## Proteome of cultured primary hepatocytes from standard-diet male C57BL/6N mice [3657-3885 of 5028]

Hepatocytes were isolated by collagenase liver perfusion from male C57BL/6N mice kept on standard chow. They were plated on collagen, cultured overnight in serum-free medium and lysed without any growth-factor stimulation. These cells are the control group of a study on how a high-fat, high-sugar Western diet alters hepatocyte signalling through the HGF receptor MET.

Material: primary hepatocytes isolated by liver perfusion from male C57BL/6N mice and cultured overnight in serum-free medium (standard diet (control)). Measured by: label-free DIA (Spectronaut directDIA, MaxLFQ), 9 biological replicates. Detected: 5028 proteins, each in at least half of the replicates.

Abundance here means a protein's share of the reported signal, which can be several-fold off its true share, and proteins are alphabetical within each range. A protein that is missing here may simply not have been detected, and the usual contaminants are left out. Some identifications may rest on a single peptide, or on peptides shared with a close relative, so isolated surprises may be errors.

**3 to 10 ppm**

| symbol | accession | description |
| --- | --- | --- |
| Abcd2 | Q61285 | ATP-binding cassette sub-family D member 2 |
| Agps | Q8C0I1 | Alkyldihydroxyacetonephosphate synthase, peroxisomal |
| Ahnak2 | A0A7N9VR94 | AHNAK nucleoprotein 2 |
| Alas1 | Q8VC19 | 5-aminolevulinate synthase, non-specific, mitochondrial |
| Alg11 | Q3TZM9 | GDP-Man:Man(3)GlcNAc(2)-PP-Dol alpha-1,2-mannosyltransferase |
| Alkbh3 | Q8K1E6 | Alpha-ketoglutarate-dependent dioxygenase alkB homolog 3 |
| Arap1 | Q4LDD4 | Arf-GAP with Rho-GAP domain, ANK repeat and PH domain-containing protein 1 |
| Arhgef7 | Q9ES28 | Rho guanine nucleotide exchange factor 7 |
| Armc6 | Q8BNU0 | Armadillo repeat-containing protein 6 |
| Armc8 | Q9DBR3 | Armadillo repeat-containing protein 8 |
| Asb6 | Q91ZU1 | Ankyrin repeat and SOCS box protein 6 |
| Atp6ap2 | Q9CYN9 | Renin receptor |
| Atp9a | O70228 | Probable phospholipid-transporting ATPase IIA |
| Atpaf2 | Q91YY4 | ATP synthase mitochondrial F1 complex assembly factor 2 |
| Bag2 | Q91YN9 | BAG family molecular chaperone regulator 2 |
| Banf1 | O54962 | Barrier-to-autointegration factor |
| Bola3 | Q8CEI1 | BolA-like protein 3 |
| Cab39l | Q9DB16 | Calcium-binding protein 39-like |
| Cars2 | Q8BYM8 | Probable cysteine--tRNA ligase, mitochondrial |
| Cd2bp2 | Q9CWK3 | CD2 antigen cytoplasmic tail-binding protein 2 |
| Cd38 | P56528 | ADP-ribosyl cyclase/cyclic ADP-ribose hydrolase 1 |
| Cdc5l | Q6A068 | Cell division cycle 5-like protein |
| Cdkn2aip | Q8BI72 | CDKN2A-interacting protein |
| Cfap20 | Q8BTU1 | Cilia- and flagella-associated protein 20 |
| Cfi | Q61129 | Complement factor I |
| Chchd1 | Q9CQA6 | Small ribosomal subunit protein mS37 |
| Cherp | Q8CGZ0 | Calcium homeostasis endoplasmic reticulum protein |
| Chuk | Q60680 | Inhibitor of nuclear factor kappa-B kinase subunit alpha |
| Ciao2a | Q9DCL2 | Cytosolic iron-sulfur assembly component 2A |
| Ciao3 | Q7TMW6 | Cytosolic iron-sulfur assembly component 3 |
| Cltb | Q6IRU5 | Clathrin light chain B |
| Col18a1 | P39061 | Collagen alpha-1(XVIII) chain |
| Commd3 | Q63829 | COMM domain-containing protein 3 |
| Commd4 | Q9CQ02 | COMM domain-containing protein 4 |
| Coq10b | Q3THF9 | Coenzyme Q-binding protein COQ10 homolog B, mitochondrial |
| Coq9 | Q8K1Z0 | Ubiquinone biosynthesis protein COQ9, mitochondrial |
| Creld1 | Q91XD7 | Protein disulfide isomerase Creld1 |
| Crlf3 | Q9Z2L7 | Cytokine receptor-like factor 3 |
| Csl | Q80X68 | Citrate synthase |
| Cstf1 | Q99LC2 | Cleavage stimulation factor subunit 1 |
| Ctdsp1 | P58466 | Carboxy-terminal domain RNA polymerase II polypeptide A small phosphatase 1 |
| Ctu2 | Q3U308 | Cytoplasmic tRNA 2-thiolation protein 2 |
| Cyb5r1 | Q9DB73 | NADH-cytochrome b5 reductase 1 |
| Cyp3a25 | O09158 | Cytochrome P450 3A25 |
| Cyrib | Q921M7 | CYFIP-related Rac1 interactor B |
| Dag1 | Q62165 | Dystroglycan 1 |
| Dbr1 | Q923B1 | Lariat debranching enzyme |
| Ddhd2 | Q80Y98 | Triacylglycerol hydrolase DDHD2 |
| Dhrs13 | Q5SS80 | Dehydrogenase/reductase SDR family member 13 |
| Dnajc2 | P54103 | DnaJ homolog subfamily C member 2 |
| Dnajc21 | E9Q8D0 | DnaJ homolog subfamily C member 21 |
| Dnajc22 | Q8CHS2 | DnaJ homolog subfamily C member 22 |
| Dsg2 | O55111 | Desmoglein-2 |
| Dusp23 | Q6NT99 | Dual specificity protein phosphatase 23 |
| Dynll1 | P63168 | Dynein light chain 1, cytoplasmic |
| Eif1b | Q9CXU9 | Eukaryotic translation initiation factor 1b |
| Elmo3 | Q8BYZ7 | Engulfment and cell motility protein 3 |
| Entpd1 | P55772 | Ectonucleoside triphosphate diphosphohydrolase 1 |
| Etnk1 | Q9D4V0 | Ethanolamine kinase 1 |
| Exoc4 | O35382 | Exocyst complex component 4 |
| Exosc6 | Q8BTW3 | Exosome complex component MTR3 |
| Fam124a | D3Z5V4 | Family with sequence similarity 124, member A |
| Fam20b | Q8VCS3 | Glycosaminoglycan xylosylkinase |
| Fam91a1 | Q3UVG3 | Protein FAM91A1 |
| Farp2 | Q91VS8 | FERM, ARHGEF and pleckstrin domain-containing protein 2 |
| Fbxo30 | Q8BJL1 | F-box only protein 30 |
| Fcgrt | Q61559 | IgG receptor FcRn large subunit p51 |
| Fmo4 | Q8VHG0 | Dimethylaniline monooxygenase [N-oxide-forming] 4 |
| Fnbp1l | Q8K012 | Formin-binding protein 1-like |
| Fundc2 | Q9D6K8 | FUN14 domain-containing protein 2 |
| Gdpgp1 | Q3TLS3 | GDP-D-glucose phosphorylase 1 |
| Glb1l | Q8VC60 | Beta-galactosidase-1-like protein |
| Gls | D3Z7P3 | Glutaminase kidney isoform, mitochondrial |
| Gnl1 | P36916 | Guanine nucleotide-binding protein-like 1 |
| Golga3 | P55937 | Golgin subfamily A member 3 |
| Gpcpd1 | Q8C0L9 | Glycerophosphocholine phosphodiesterase GPCPD1 |
| Gprin3 | Q8BWS5 | G protein-regulated inducer of neurite outgrowth 3 |
| Grb7 | Q03160 | Growth factor receptor-bound protein 7 |
| Gsk3a | Q2NL51 | Glycogen synthase kinase-3 alpha |
| Gtf2i | Q9ESZ8 | General transcription factor II-I |
| Gtpbp4 | Q99ME9 | GTP-binding protein 4 |
| Gxylt1 | Q3UHH8 | Glucoside xylosyltransferase 1 |
| H2az1/H2az2 | P0C0S6 | Histone H2A.Z |
| Hspbap1 | Q8BK58 | HSPB1-associated protein 1 |
| Ibtk | Q6ZPR6 | Inhibitor of Bruton tyrosine kinase |
| Igf1 | P05017 | Insulin-like growth factor 1 |
| Ilkap | Q8R0F6 | Integrin-linked kinase-associated serine/threonine phosphatase 2C |
| Inf2 | E9QLA5 | Inverted formin-2 |
| Irf2bpl | Q8K3X4 | Probable E3 ubiquitin-protein ligase IRF2BPL |
| Itga6 | Q61739 | Integrin alpha-6 |
| Jmjd6 | Q9ERI5 | Bifunctional arginine demethylase and lysyl-hydroxylase JMJD6 |
| Kif1b | Q60575 | Kinesin-like protein KIF1B |
| Kif21a | Q9QXL2 | Kinesin-like protein KIF21A |
| Klc1 | O88447 | Kinesin light chain 1 |
| Kpna1 | Q60960 | Importin subunit alpha-5 |
| Kpna6 | O35345 | Importin subunit alpha-7 |
| Kti12 | Q9D1R2 | Protein KTI12 homolog |
| Las1l | A2BE28 | Ribosomal biogenesis protein LAS1L |
| Ldhb | P16125 | L-lactate dehydrogenase B chain |
| Leo1 | Q5XJE5 | RNA polymerase-associated protein LEO1 |
| Lrrfip2 | A0A0G2JEP4 | Leucine-rich repeat flightless-interacting protein 2 |
| Lyn | P25911 | Tyrosine-protein kinase Lyn |
| Lztfl1 | Q9JHQ5 | Leucine zipper transcription factor-like protein 1 |
| Maea | Q4VC33 | E3 ubiquitin-protein transferase MAEA |
| Map3k6 | Q9WTR2 | Mitogen-activated protein kinase kinase kinase 6 |
| Mapkapk2 | P49138 | MAP kinase-activated protein kinase 2 |
| Matr3 | Q8K310 | Matrin-3 |
| Mcl1 | P97287 | Induced myeloid leukemia cell differentiation protein Mcl-1 homolog |
| Micos10 | Q7TNS2 | MICOS complex subunit Mic10 |
| Miga2 | Q8BK03 | Mitoguardin 2 |
| Morc3 | F7BJB9 | MORC family CW-type zinc finger protein 3 |
| Mrpl35 | Q9CQL6 | Large ribosomal subunit protein bL35m |
| Mrps11 | Q9DCA2 | Small ribosomal subunit protein uS11m |
| Mrps18c | Q8R2L5 | Small ribosomal subunit protein bS18m |
| Mul1 | Q8VCM5 | Mitochondrial ubiquitin ligase activator of NFKB 1 |
| Mycbp | Q9EQS3 | c-Myc-binding protein |
| Nat8f7/Nat8f3 | E0CYR6 | N-acetyltransferase family 8 member 7 |
| Ndufaf6 | A2AIL4 | NADH dehydrogenase (ubiquinone) complex I, assembly factor 6 |
| Nek6 | Q9ES70 | Serine/threonine-protein kinase Nek6 |
| Nek9 | Q8K1R7 | Serine/threonine-protein kinase Nek9 |
| Nelfb | A0A5H1ZRL3 | Negative elongation factor B |
| Nid1 | P10493 | Nidogen-1 |
| Nmnat1 | Q9EPA7 | Nicotinamide/nicotinic acid mononucleotide adenylyltransferase 1 |
| Nop58 | Q6DFW4 | Nucleolar protein 58 |
| Nt5dc3 | Q3UHB1 | 5'-nucleotidase domain-containing protein 3 |
| Nucb1 | Q02819 | Nucleobindin-1 |
| Otud4 | B2RRE7 | OTU domain-containing protein 4 |
| Otud6b | Q8K2H2 | Deubiquitinase OTUD6B |
| Otulin | Q3UCV8 | Ubiquitin thioesterase otulin |
| P4ha2 | Q60716 | Prolyl 4-hydroxylase subunit alpha-2 |
| Pak4 | Q8BTW9 | Serine/threonine-protein kinase PAK 4 |
| Papola/Papolb | Q61183 | Poly(A) polymerase alpha |
| Pard3 | A5D6P2 | Partitioning defective 3 homolog |
| Parp10 | Q8CIE4 | Protein mono-ADP-ribosyltransferase PARP10 |
| Pdp2 | Q504M2 | [Pyruvate dehydrogenase [acetyl-transferring]]-phosphatase 2, mitochondrial |
| Pex13 | Q9D0K1 | Peroxisomal membrane protein PEX13 |
| Pgap1 | Q3UUQ7 | GPI inositol-deacylase |
| Phykpl | Q8R1K4 | 5-phosphohydroxy-L-lysine phospho-lyase |
| Pi4ka | E9Q3L2 | Phosphatidylinositol 4-kinase alpha |
| Pkn1 | P70268 | Serine/threonine-protein kinase N1 |
| Plbd2 | Q3TCN2 | Putative phospholipase B-like 2 |
| Plekhf1 | Q3TB82 | Pleckstrin homology domain-containing family F member 1 |
| Plod1 | Q9R0E2 | Procollagen-lysine,2-oxoglutarate 5-dioxygenase 1 |
| Plod3 | Q9R0E1 | Multifunctional procollagen lysine hydroxylase and glycosyltransferase LH3 |
| Poglut3 | G5E897 | Protein O-glucosyltransferase 3 |
| Pop1 | Q8K205 | Processing of 1, ribonuclease P/MRP family, (S. cerevisiae) |
| Ppp1r21 | Q3TDD9 | Protein phosphatase 1 regulatory subunit 21 |
| Ppp2r2d | Q925E7 | Serine/threonine-protein phosphatase 2A 55 kDa regulatory subunit B delta isoform |
| Ppp4r2 | Q0VGB7 | Serine/threonine-protein phosphatase 4 regulatory subunit 2 |
| Prpf3 | Q922U1 | U4/U6 small nuclear ribonucleoprotein Prp3 |
| Prpf4 | Q9DAW6 | U4/U6 small nuclear ribonucleoprotein Prp4 |
| Psme3ip1 | A0A1D5RLD7 | Proteasome activator subunit 3 interacting protein 1 |
| Ptpn2 | Q06180 | Tyrosine-protein phosphatase non-receptor type 2 |
| Ptprj | Q64455 | Receptor-type tyrosine-protein phosphatase eta |
| Pum2 | Q3TQ29 | Pumilio RNA-binding family member 2 |
| Qsox1 | Q8BND5 | Sulfhydryl oxidase 1 |
| Rae1 | Q8C570 | mRNA export factor |
| Rai14 | Q9EP71 | Ankycorbin |
| Rap2a | Q80ZJ1 | Ras-related protein Rap-2a |
| Rbbp5 | Q8BX09 | Retinoblastoma-binding protein 5 |
| Rbm17 | Q8JZX4 | Splicing factor 45 |
| Rgl3 | Q3UYI5 | Ral guanine nucleotide dissociation stimulator-like 3 |
| Rhod | P97348 | Rho-related GTP-binding protein RhoD |
| Rnf114 | Q9ET26 | E3 ubiquitin-protein ligase RNF114 |
| Rp2 | Q9EPK2 | Protein XRP2 |
| Rpia | P47968 | Ribose-5-phosphate isomerase |
| Rpp40 | Q8R1F9 | Ribonuclease P protein subunit p40 |
| Rpusd3 | Q14AI6 | Mitochondrial mRNA pseudouridine synthase Rpusd3 |
| Rsl1d1 | Q8BVY0 | Ribosomal L1 domain-containing protein 1 |
| RtcA | Q9D7H3 | RNA 3'-terminal phosphate cyclase |
| Rufy1 | Q8BIJ7 | RUN and FYVE domain-containing protein 1 |
| S100a11 | P50543 | Protein S100-A11 |
| Safb | D3YXK2 | Scaffold attachment factor B1 |
| Samd9l | Q69Z37 | Sterile alpha motif domain-containing protein 9-like |
| Scamp5 | Q9JKD3 | Secretory carrier-associated membrane protein 5 |
| Scfd2 | Q8BTY8 | Sec1 family domain-containing protein 2 |
| Sec11c | Q9D8V7 | Signal peptidase complex catalytic subunit SEC11C |
| Sesn2 | P58043 | Sestrin-2 |
| Sgpp1 | Q9JI99 | Sphingosine-1-phosphate phosphatase 1 |
| Slain2 | Q8CI08 | SLAIN motif-containing protein 2 |
| Slc16a3 | P57787 | Monocarboxylate transporter 4 |
| Slc17a3 | G3UWD9 |  |
| Slc20a2 | Q80UP8 | Sodium-dependent phosphate transporter 2 |
| Slc30a7 | Q9JKN1 | Zinc transporter 7 |
| Slc35a1 | Q61420 | CMP-sialic acid transporter |
| Slc35b1 | P97858 | Solute carrier family 35 member B1 |
| Slc7a2 | P18581 | Cationic amino acid transporter 2 |
| Slk | O54988 | STE20-like serine/threonine-protein kinase |
| Smc1a | Q9CU62 | Structural maintenance of chromosomes protein 1A |
| Snrnp40 | Q6PE01 | U5 small nuclear ribonucleoprotein 40 kDa protein |
| Spag7 | Q7TNE3 | Sperm-associated antigen 7 |
| Stab2 | Q8R4U0 | Stabilin-2 |
| Stat5b | P42232 | Signal transducer and activator of transcription 5B |
| Strn3 | Q9ERG2 | Striatin-3 |
| Stx18 | Q8VDS8 | Syntaxin-18 |
| Swap70 | Q6A028 | Switch-associated protein 70 |
| Sympk | Q80X82 | Symplekin |
| Synj2bp | Q9D6K5 | Synaptojanin-2-binding protein |
| Syvn1 | Q9DBY1 | E3 ubiquitin-protein ligase synoviolin |
| Tbc1d8b | A3KGB4 | TBC1 domain family member 8B |
| Tbl1x | Q9QXE7 | F-box-like/WD repeat-containing protein TBL1X |
| Tdg | P56581 | G/T mismatch-specific thymine DNA glycosylase |
| Tfb1m | Q8JZM0 | Dimethyladenosine transferase 1, mitochondrial |
| Thyn1 | Q91YJ3 | Thymocyte nuclear protein 1 |
| Tmbim1 | Q8BJZ3 | Protein lifeguard 3 |
| Tmsb10 | Q6ZWY8 | Thymosin beta-10 |
| Tnpo3 | Q6P2B1 | Transportin-3 |
| Tor1a | Q9ER39 | Torsin-1A |
| Trappc11 | B2RXC1 | Trafficking protein particle complex subunit 11 |
| Trappc12 | Q8K2L8 | Trafficking protein particle complex subunit 12 |
| Trappc8 | A0A286YCX6 | Trafficking protein particle complex 8 |
| Trmt1 | Q3TX08 | tRNA (guanine(26)-N(2))-dimethyltransferase |
| Trp53rkb | Q543M9 | non-specific serine/threonine protein kinase |
| Ube2v1 | Q9CZY3 | Ubiquitin-conjugating enzyme E2 variant 1 |
| Uchl3 | Q9JKB1 | Ubiquitin carboxyl-terminal hydrolase isozyme L3 |
| Uxs1 | Q91XL3 | UDP-glucuronic acid decarboxylase 1 |
| Uxt | Q9WTZ0 | Protein UXT |
| Vps13d | B1ART1 | Vacuolar protein sorting 13D |
| Vps53 | Q8CCB4 | Vacuolar protein sorting-associated protein 53 homolog |
| Washc3 | Q9CR27 | WASH complex subunit 3 |
| Wdr12 | Q9JJA4 | Ribosome biogenesis protein WDR12 |
| Wdr48 | Q8BH57 | WD repeat-containing protein 48 |
| Wdr6 | Q99ME2 | tRNA (34-2'-O)-methyltransferase regulator WDR6 |
| Wdr91 | Q7TMQ7 | WD repeat-containing protein 91 |
| Xirp2 | Q4U4S6 | Xin actin-binding repeat-containing protein 2 |
| Yif1b | Q9CX30 | Protein YIF1B |
| Yipf5 | Q9EQQ2 | Protein YIPF5 |
| Zbtb20 | Q8K0L9 | Zinc finger and BTB domain-containing protein 20 |
| Zc3h7b | F8VPP8 | Zinc finger CCCH type containing 7B |